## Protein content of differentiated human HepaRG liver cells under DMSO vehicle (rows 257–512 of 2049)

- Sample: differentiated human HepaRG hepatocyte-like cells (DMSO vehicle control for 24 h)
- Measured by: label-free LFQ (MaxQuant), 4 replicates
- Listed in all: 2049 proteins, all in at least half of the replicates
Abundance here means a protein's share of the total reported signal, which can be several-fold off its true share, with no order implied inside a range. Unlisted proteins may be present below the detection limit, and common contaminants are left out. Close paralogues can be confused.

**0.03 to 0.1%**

- ABAT
- ABHD14B
- ACAA1
- ACAT2
- ACOT1
- ACOT13
- ACSS2
- ADH5
- ADI1
- AGXT
- AHCY
- AIFM1
- AK1
- AK4
- AKR7A2
- ALAD
- ALDH1B1
- ALDH3A1
- ALDH9A1
- ANP32A
- ANP32B
- ANXA4
- ANXA6
- ANXA7
- APOC3
- ARF1
- ARHGDIA
- ASL
- ATP1A1
- ATP5F1E/ATP5F1EP2
- ATP5IF1
- ATP5MK
- BCAP31
- BDH2
- C11orf54
- C1QBP
- CARHSP1
- CAV1
- CCT2
- CCT3
- CCT4
- CCT5
- CCT7
- CD59
- CDC42
- CES2
- CISD1
- CLIC1
- CLTC
- CLYBL
- CMBL
- CNDP2
- COX6A1
- COX7C
- CPT2
- CRYZ
- CTSC
- CYC1
- CYCS
- DDOST
- DHCR7
- DSTN
- DYNLL1
- EEF1D
- EHD2
- FABP1
- FAH
- FAU
- FKBP1A
- FKBP3
- FLNB
- FUBP3
- FUS
- GAA
- GAGE13/GAGE2D/GAGE2A/…
- GAMT
- GATD3
- GCDH
- GDI2
- GGH
- GLUL
- GNAI2
- GPS1
- H1-4/H1-3/H1-1
- H2AC14/H2AC12/H2AJ/…
- H2BC13/H2BC14/H2BC15/…
- HAO1
- HGD
- HIBADH
- HINT2
- HLA-A
- HMGB1/HMGB1P1
- HMGCL
- HMGCS2
- HNRNPA1/HNRNPA1L2
- HNRNPA2B1
- HNRNPD
- HP
- HPD
- HSD17B10
- HSP90AB2P
- HTRA1
- HYOU1
- IDH3A
- IDH3B
- IMMT
- ITGB1
- IVD
- KHK
- LAP3
- LMAN2
- LRRC47
- LRRC59
- MCCC1
- MCCC2
- MGST3
- MMUT
- MTPN
- MYDGF
- MYL12A/MYL12B
- NANS
- NARS1
- NDUFA4
- NDUFB10
- NEDD8
- NHERF1
- NME1
- NNT
- NUDT5
- OGDH
- PAICS
- PCBP1
- PCBP2
- PCCA
- PCCB
- PCYOX1
- PDHA1
- PDHB
- PDIA6
- PDLIM1
- PDXK
- PEPD
- PGM1
- PHB2
- PLEC
- PNPO
- POR
- PPA1
- PPA2
- PPIF
- PSAP
- PSMA1
- PSMA5
- PSMA6
- PSMA7
- PSMB1
- PSME1
- PSME2
- PTGES3
- PTMS
- RAB1A
- RAB6A/RAB6B
- RACK1
- RAP1B/RAP1BL
- RBM25
- RBP4
- RHOC
- RPL11
- RPL15
- RPL18
- RPL18A
- RPL19
- RPL22
- RPL23
- RPL23A
- RPL26
- RPL27A
- RPL28
- RPL3
- RPL30
- RPL31
- RPL32
- RPL34
- RPL35
- RPL35A
- RPL36
- RPL38
- RPL4
- RPL5
- RPL7A
- RPL8
- RPL9
- RPLP0
- RPS10
- RPS13
- RPS14
- RPS15A
- RPS16
- RPS17
- RPS18
- RPS19
- RPS21
- RPS23
- RPS24
- RPS25
- RPS26/RPS26P11
- RPS27A/UBA52/UBB/…
- RPS29
- RPS3
- RPS5
- RPS9
- SART3
- SDHB
- SEC22B
- SEPTIN2
- SEPTIN7
- SERBP1
- SERPINA1
- SERPINB1
- SFPQ
- SHMT1
- SHMT2
- SLC25A11
- SLC67A1
- SND1
- SORD
- SQOR
- SRSF3
- SSR1
- SSR4
- SUCLG1
- SULT1A1/SULT1A2
- SULT2A1
- TAGLN2
- TBCA
- TF
- TGM2
- TIMM13
- TMED10
- TMED5
- TMSB10
- TUBA4A
- TUBB2A
- TXNDC5
- UGT1A7
- UGT1A9/UGT1A8
- UGT2B15
- UQCRC2
- UQCRH
- UQCRQ
- VAPA
- VDAC3
- WDR1
- XRCC5
- XRCC6
- YWHAQ